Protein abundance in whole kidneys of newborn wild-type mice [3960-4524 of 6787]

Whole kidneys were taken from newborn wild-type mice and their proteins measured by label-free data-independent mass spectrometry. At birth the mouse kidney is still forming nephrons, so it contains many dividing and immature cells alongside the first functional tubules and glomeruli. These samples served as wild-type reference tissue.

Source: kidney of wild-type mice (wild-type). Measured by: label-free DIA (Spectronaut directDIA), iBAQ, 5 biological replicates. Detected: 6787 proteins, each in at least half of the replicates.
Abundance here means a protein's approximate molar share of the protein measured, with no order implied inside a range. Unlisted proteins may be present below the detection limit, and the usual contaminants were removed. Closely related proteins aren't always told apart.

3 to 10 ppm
Aaas [P58742]; Aars2 [Q14CH7]; Abcb10 [Q9JI39]; Abcb6 [Q9DC29]; Abcc2 [Q8VI47]; Abhd10 [Q6PE15]; Abhd17a [Q99JW1]; Abhd17c [Q8VCV1]; Abitram [Q80ZQ9]; Abl2 [F8VQH0]; Acbd6 [Q9D061]; Acp5 [Q05117]; Acrbp [Q3V140]; Actr8 [Q8R2S9]; Adamts1 [P97857]; Agpat4 [Q8K4X7]; Ak6 [Q8VCP8].
Akap1 [O08715]; Akap9 [E9QQ10]; Akr1c13 [Q8VC28]; Aktip [Q64362]; Aldh1a1 [P24549]; Aldh3b2 [E9Q3E1]; Aldh8a1 [Q8BH00]; Alg10b [Q3UGP8]; Alg8 [Q6P8H8]; Alkbh8 [Q80Y20]; Angel2 [Q8K1C0]; Ankib1 [Q6ZPS6]; Ankle2 [Q6P1H6]; Ankrd28 [Q505D1]; Anks4b [Q8K3X6]; Anln [Q8K298]; Ano1 [A0A0A0MQF2].
Ap1s2 [Q3TIV9]; Apaf1 [G3XA09]; Apba1 [B2RUJ5]; Apbb1ip [Q8R5A3]; Arfgef2 [A2A5R2]; Arhgap25 [Q8BYW1]; Arhgap27 [A2AB59]; Arhgef10l [A2AWP8]; Arhgef17 [Q80U35]; Arhgef5 [E9Q7D5]; Arl14ep [Q8BIX3]; Arl6ip6 [Q8BH07]; Armcx3 [Q8BHS6]; Armcx4 [E9PWM3]; Armt1 [A6H630]; Ascc3 [E9PZJ8]; Atad2 [G3X963].
Atg2a [Q6P4T0]; Atp6v1g3 [Q8BMC1]; Avl9 [Q80U56]; B3galt6 [Q91Z92]; B4galt3 [Q91YY2]; Baz1a [G3UWZ0]; Bckdk [O55028]; Bloc1s3 [Q5U5M8]; Bloc1s4 [Q8VED2]; Bloc1s6 [Q9R0C0]; Bltp3a [B2KF50]; Bptf [A2A654]; Brap [Q99MP8]; Bsdc1 [Q80Y55]; Bsnd [Q8VIM4]; Btbd10 [E9Q6Y9]; C1qtnf1 [Q9QXP7].
Cactin [Q9CS00]; Calcrl [Q9R1W5]; Camkk2 [Q8C078]; Caskin2 [Q8VHK1]; Castor2 [Q8CAB8]; Cbx6 [Q9DBY5]; Cc2d1a [Q8K1A6]; Ccdc51 [Q3URS9]; Ccdc91 [Q9D8L5]; Cdc40 [Q9DC48]; Cdc42se2 [Q8BGH7]; Cdk12 [Q14AX6]; Cdk13 [Q69ZA1]; Cdk5rap3 [Q99LM2]; Cdk7 [Q03147]; Cdkal1 [Q91WE6]; Cds2 [Q99L43].
Cebpg [P53568]; Chek2 [Q9Z265]; Chrac1 [Q9JKP8]; Ciapin1 [Q8WTY4]; Cic [Q924A2]; Clasrp [Q8CFC7]; Cldn10 [Q9Z0S6]; Clic6 [Q8BHB9]; Cluap1 [Q8R3P7]; Cmip [Q9D486]; Cnnm2 [Q3TWN3]; Cnot6 [Q8K3P5]; Cntrob [Q8CB62]; Col3a1 [P08121]; Coq8a [Q60936]; Coro2b [Q8BH44]; Cox10 [Q8CFY5].
Cpne8 [Q9DC53]; Cpt1b [Q924X2]; Crtc2 [Q3U182]; Cstf2t [Q8C7E9]; Ctc1 [Q5SUQ9]; Ctu2 [Q3U308]; Cxxc1 [Q9CWW7]; Cyb5r4 [Q3TDX8]; Cyp4f16 [Q99N17]; Cys1 [A0A0R4J216]; Cyth3 [O08967]; Dcaf1 [Q80TR8]; Dchs1 [E9PVD3]; Ddx31 [Q6NZQ2]; Ddx51 [Q6P9R1]; Dennd2a [Q8C4S8]; Dennd4c [A6H8H2].
Deptor [Q570Y9]; Dffa [O54786]; Dhtkd1 [A2ATU0]; Dhx8 [A2A4P0]; Dicer1 [F8VQ54]; Dipk2a [Q3USZ8]; Dmap1 [Q9JI44]; Dnajc1 [Q61712]; Dock11 [A2AF47]; Dohh [Q99LN9]; Dph1 [Q5NCQ5]; Dusp6 [Q9DBB1]; Dync2h1 [Q45VK7]; Dync2i1 [Q8C761]; Ebag9 [Q9D0V7]; Eef1akmt4 [P0DPE0]; Efna5 [O08543].
Egfr [Q01279]; Eif1ad [Q3THJ3]; Eif4ebp2 [P70445]; Eif4enif1 [Q9EST3]; Ensa [P60840]; Ep300 [B2RWS6]; Ep400 [Q8CHI8]; Ephb2 [P54763]; Ephb3 [P54754]; Ercc3 [P49135]; Ercc6l [Q8BHK9]; Erg [A0A384DVA0]; Evi5 [E9PWR7]; Exoc5 [Q3TPX4]; Exosc7 [Q9D0M0]; Ext2 [P70428]; Fads2 [Q9Z0R9].
Fads3 [Q9JJE7]; Faim [D3Z3C1]; Fam120c [Q8C3F2]; Fam177a1 [Q8BR63]; Farp2 [Q91VS8]; Fbln2 [P37889]; Fbln7 [Q501P1]; Fbn1 [Q61554]; Fbxl15 [Q91W61]; Fbxo3 [Q9DC63]; Fchsd2 [Q3USJ8]; Fcn1 [O70165]; Fgd4 [Q91ZT5]; Fhit [E9PZ91]; Fiz1 [Q9WTJ4]; Fkbp14 [P59024]; Fmo5 [P97872].
Foxj2 [Q9ES18]; Foxj3 [Q8BUR3]; Foxk2 [Q3UCQ1]; Foxred1 [Q3TQB2]; Frmd6 [Q8C0V9]; Fryl [F8VQ05]; Fut9 [O88819]; Fyco1 [Q8VDC1]; Fzd1 [O70421]; Fzr1 [Q9R1K5]; Gabpb2 [P81069]; Gbp9 [Q8BTS3]; Gcfc2 [Q8BKT3]; Gchfr [P99025]; Gemin4 [Q6P6L6]; Ggh [Q9Z0L8]; Gins2 [Q9D600].
Gldc [Q91W43]; Gna12 [P27600]; Gna14 [P30677]; Gnai1 [B2RSH2]; Gnpnat1 [Q9JK38]; Golm1 [Q91XA2]; Golm2 [Q6P2L7]; Gpc3 [Q8CFZ4]; Gpld1 [Q8VCU2]; Gpn1 [Q8VCE2]; Gpr107 [Q8BUV8]; Gprasp1 [Q5U4C1]; Gps2 [Q921N8]; Grb14 [Q9JLM9]; Grk2 [Q99MK8]; Gsdmc2 [Q2KHK6]; Gstm7 [Q80W21].
Gstt1 [Q64471]; Hacd2 [Q9D3B1]; Haus4 [Q8BFT2]; Haus5 [Q9D786]; Haus6 [Q6NV99]; Hdac4 [Q6NZM9]; Hdhd5 [Q91WM2]; Heatr5a [Q5PRF0]; Heatr5b [Q8C547]; Hmgxb4 [Q80Y32]; Hyal2 [O35632]; Ifit1 [Q64282]; Ifrd2 [Q9D8U0]; Ift122 [Q6NWV3]; Igfbp2 [P47877]; Igkv1-117 [A0A140T8M0]; Igkv8-24 [A0A140T8P5].
Inpp5b [Q8K337]; Ints12 [Q9D168]; Ints15 [Q8BGA7]; Ints2 [Q80UK8]; Isy1 [Q69ZQ2]; Itfg1 [Q99KW9]; Ivns1abp [Q920Q8]; Katnb1 [Q8BG40]; Kbtbd11 [Q8BNW9]; Kbtbd2 [G3X9X1]; Kdm6a [O70546]; Kif11 [Q6P9P6]; Kif23 [E9Q5G3]; Kif2c [Q922S8]; Kif4 [P33174]; Kifap3 [P70188]; Kl [O35082].
Klhl42 [Q8BFQ9]; Kmt5c [Q6Q783]; Lamc2 [G5E874]; Lfng [O09010]; Lias [Q99M04]; Lmbrd2 [Q8C561]; Lmo7 [E9PYF4]; Lpgat1 [E9QL80]; Lrrc8a [Q80WG5]; Lsg1 [Q3UM18]; Lsm12 [Q9D0R8]; Ltn1 [Q6A009]; Lysmd2 [G3X915]; Lyve1 [Q8BHC0]; Lyz1 [P17897]; Mafk [Q61827]; Maip1 [Q8BHE8].
Map2k5 [Q9WVS7]; Map3k4 [O08648]; Map3k7 [Q923A8]; Map4k3 [Q99JP0]; Mapk12 [O08911]; Mapk8 [A6P3E4]; Max [P28574]; Maz [A0A0U1RNL9]; Mblac2 [Q8BL86]; Med18 [Q9CZ82]; Med24 [Q99K74]; Mfn1 [Q811U4]; Mfsd10 [Q9D2V8]; Mgmt [P26187]; Midn [Q3TPJ7]; Mief2 [Q5NCS9]; Mier1 [Q5UAK0].
Mmaa [Q8C7H1]; Mmrn2 [A6H6E2]; Mocs3 [A2BDX3]; Morc2a [Q69ZX6]; Morc3 [F7BJB9]; Mpg [Q04841]; Mpp2 [Q9WV34]; Mras [O08989]; Mroh1 [E0CZ22]; Mrpl32 [Q9DCI9]; Mrpl35 [Q9CQL6]; Mrpl52 [Q9D0Y8]; Mrrf [Q9D6S7]; Msl3 [Q9WVG9]; Mvb12b [Q6KAU4]; Myl11 [P97457]; Myo1f [Q8CG29].
Myo5a [Q99104]; Myo7b [Q99MZ6]; N4bp2l2 [Q8JZS6]; Naa12 [Q9CQX6]; Naa16 [Q9DBB4]; Naa38 [Q9D2U5]; Nab2 [Q61127]; Nat2 [P50295]; Nbas [E9Q411]; Ncoa1 [P70365]; Ncor2 [F8VQL9]; Nde1 [Q9CZA6]; Ndufaf5 [A2APY7]; Nectin3 [Q9JLB9]; Nedd1 [P33215]; Nemf [Q8CCP0]; Nf2 [P46662].
Nfkb2 [Q9WTK5]; Nkrf [A0A668KL68]; Nmd3 [Q99L48]; Nmnat1 [Q9EPA7]; Nol10 [Q5RJG1]; Nol11 [Q8BJW5]; Nol4l [Q3UH85]; Nol9 [Q3TZX8]; Nop9 [Q8BMC4]; Nphs1 [Q9QZS7]; Nphs2 [Q91X05]; Nr2c2ap [Q3TV70]; Nr3c1 [P06537]; Nsrp1 [Q5NCR9]; Nsun4 [Q9CZ57]; Nsun6 [Q7TS68]; Nt5dc1 [Q8C5P5].
Nusap1 [Q9ERH4]; Nynrin [Q5DTZ0]; Oaf [Q8QZR4]; Orc4 [O88708]; Osbpl2 [Q8BX94]; Otulin [Q3UCV8]; Oxld1 [Q9CR10]; Oxr1 [E9Q0A7]; P33monox [Q9DBN4]; Pacsin3 [Q99JB8]; Pagr1a [Q99L02]; Pard3b [Q9CSB4]; Patl1 [Q3TC46]; Pbx3 [O35317]; Pcdh1 [F7BJK1]; Pcgf6 [Q99NA9]; Pcif1 [P59114].
Pde12 [Q3TIU4]; Pdf [S4R2K0]; Pdpr [Q7TSQ8]; Pdxp [P60487]; Pex1 [Q5BL07]; Pex26 [Q8BGI5]; Pgs1 [Q8BHF7]; Phf12 [Q5SPL2]; Phyhipl [Q8BGT8]; Phykpl [Q8R1K4]; Pip4k2b [Q80XI4]; Pir [Q9D711]; Pkia [P63248]; Pkp2 [Q9CQ73]; Plekhf1 [Q3TB82]; Plxnd1 [Q3UH93]; Polr1b [P70700].
Polr1d [Q9D1M1]; Polr1e [Q8K202]; Polr3a [B2RXC6]; Polr3c [Q9D483]; Polr3f [Q921X6]; Polr3h [Q9D2C6]; Polr3k [Q9CQZ7]; Ppan [Q91YU8]; Ppl [G5E898]; Ppp1r9a [H3BJD6]; Ppp3ca [P63328]; Ppp3r1 [Q63810]; Prdm2 [A2A7B5]; Prepl [Q8C167]; Prkci [Q62074]; Prkg1 [P0C605]; Prmt3 [Q922H1].
Prmt7 [Q922X9]; Procr [Q64695]; Prodh [Q9WU79]; Prpf18 [Q8BM39]; Prrc2b [F8WHT3]; Psmb10 [O35955]; Ptges [Q9JM51]; Ptprg [A0A991ELE1]; Ptprs [B0V2N1]; Ptx3 [P48759]; Pvr [Q8K094]; Pwwp2a [Q69Z61]; Pycr1 [Q922W5]; Pygo2 [Q80V76]; Q5EBG8 (Uncharacterized protein C1orf50 homolog); Q8C5K5 (Uncharacterized protein CXorf38 homolog); Q922M7 (Ashwin).
Qrsl1 [Q9CZN8]; Qsox2 [Q3TMX7]; Rab24 [P35290]; Rab25 [Q9WTL2]; Ramac [Q9CQY2]; Raph1 [F2Z3U3]; Rassf6 [Q80UQ2]; Rbck1 [Q9WUB0]; Rbl1 [Q64701]; Rcbtb1 [A0A0R4J025]; Rcl1 [Q9JJT0]; Reck [Q9Z0J1]; Reep2 [Q8VCD6]; Rere [Q80TZ9]; Retreg3 [Q9CQV4]; Rfx3 [P48381]; Rgl2 [Q61193].
Rif1 [Q6PR54]; Ripk1 [Q60855]; Rlim [Q9WTV7]; Rnf113a2 [Q14B01]; Rngtt [O55236]; Robo2 [Q7TPD3]; Rp2 [Q9EPK2]; Rpap1 [Q80TE0]; Rpp40 [Q8R1F9]; Rps6kb1 [Q8BSK8]; Rpusd2 [Q149F1]; Rtl8c [Q9D6I0]; Samd1 [D3YXK1]; Samtor [Q8BXK4]; Sarg [Q8BI29]; Scaf4 [Q7TSH6]; Scfd2 [Q8BTY8].
Selenom [Q8VHC3]; Sema4d [O09126]; Serpina3k [P07759]; Serpina3m [Q03734]; Setd2 [E9Q5F9]; Sfxn2 [Q925N2]; Sgk3 [Q9ERE3]; Sh2b1 [Q91ZM2]; Sh3bp4 [Q921I6]; Sh3yl1 [O08641]; She [Q8BSD5]; Shfl [Q8CAK3]; Shtn1 [Q8K2Q9]; Sik3 [Q6P4S6]; Sike1 [Q9CPR7]; Sin3b [Q62141]; Sinhcaf [Q8C8M1].
Six5 [P70178]; Slc16a3 [P57787]; Slc17a1 [Q61983]; Slc17a5 [Q8BN82]; Slc22a13 [Q6A4L0]; Slc27a1 [Q60714]; Slc27a6 [E9Q9W4]; Slc29a1 [Q9JIM1]; Slc33a1 [Q99J27]; Slc44a2 [Q8BY89]; Slc47a1 [Q8K0H1]; Slc4a1ap [E9PX68]; Slc5a12 [Q49B93]; Slc5a2 [Q923I7]; Slc6a19 [Q9D687]; Slc7a5 [Q9Z127]; Slc9a1 [Q61165].
Slc9a3 [G3X939]; Slco1a1 [E9Q0W2]; Smarcal1 [Q8BJL0]; Smc6 [Q924W5]; Smg7 [Q5RJH6]; Smpdl3b [P58242]; Smurf2 [A2A5Z6]; Smyd3 [Q9CWR2]; Smyd5 [Q3TYX3]; Snca [O55042]; Sorcs2 [Q9EPR5]; Sos1 [Q62245]; Sp3 [O70494]; Spata13 [E9Q3I3]; Spen [A2ADB0]; Spint1 [Q9R097]; Spint2 [Q9WU03].
Spryd7 [Q3TFQ1]; St14 [P56677]; Stambp [Q9CQ26]; Stard3nl [Q9DCI3]; Stard4 [Q80SX0]; Sting1 [Q3TBT3]; Stk11 [Q9WTK7]; Ston1 [Q8CDJ8]; Stx3 [Q64704]; Sugct [Q7TNE1]; Supt3 [Q8BVY4]; Supv3l1 [Q80YD1]; Syngr1 [O55100]; Tada1 [Q99LM9]; Taf15 [Q8BQ46]; Taf6 [Q62311]; Taf7 [Q9R1C0].
Taok3 [Q8BYC6]; Tars2 [Q3UQ84]; Tax1bp1 [Q3UKC1]; Tbc1d10b [Q8BHL3]; Tbc1d22a [Q8R5A6]; Tbck [Q8BM85]; Tbk1 [Q9WUN2]; Tcaf2 [Q921K8]; Tcf21 [O35437]; Tenm4 [Q3UHK6]; Tex264 [E9Q137]; Tfcp2l1 [Q3UNW5]; Tfdp1 [Q08639]; Tgfbr3 [A0A0R4J097]; Tha1 [Q6XPS7]; Tlcd1 [Q99JT6]; Tmem115 [Q9WUH1].
Tmem126b [Q9D1R1]; Tmem177 [Q8BPE4]; Tmem223 [Q9CQE2]; Tmem252 [Q8C353]; Tmod2 [Q9JKK7]; Tnrc6b [Q8BKI2]; Tpx2 [A2APB8]; Trappc11 [B2RXC1]; Tril [Q9DBY4]; Trim32 [Q8CH72]; Trim44 [Q4KMS1]; Trim47 [Q8C0E3]; Trrap [A0A1D5RLL4]; Tsc2 [Q3UHB2]; Tsen54 [Q8C2A2]; Ttc27 [Q8CD92]; Tut1 [Q8R3F9].
Ube2l6 [Q9QZU9]; Ubr3 [Q5U430]; Uhrf2 [Q7TMI3]; Usp28 [Q5I043]; Usp30 [Q3UN04]; Usp38 [Q8BW70]; Utp4 [Q8R2N2]; Vangl2 [A0A991ELD2]; Vars2 [Q3U2A8]; Vnn1 [Q9Z0K8]; Vps13c [Q8BX70]; Vps37c [A0A494BAR3]; Vps53 [Q8CCB4]; Wdfy1 [E9Q4P1]; Wdr24 [Q8CFJ9]; Wdr33 [Q8K4P0]; Wdr45b [Q9CR39].
Wdr55 [Q9CX97]; Wdr75 [Q3U821]; Wnk1 [P83741]; Wwc2 [Q6NXJ0]; Wwtr1 [Q9EPK5]; Xiap [Q60989]; Xpo6 [Q924Z6]; Xxylt1 [Q3U4G3]; Yeats4 [Q9CR11]; Zbed5 [B2RPU8]; Zcchc24 [B2RVL6]; Zfp358 [E9Q8M1]; Zftraf1 [P0DW87]; Znf148 [Q61624]; Znf24 [Q91VN1]; Znf281 [Q99LI5]; Znf516 [Q7TSH3].
Znf629 [Q6A085]; Znf668 [Q8K2R5]; Znf687 [Q9D2D7]; Zwint [Q9CQU5].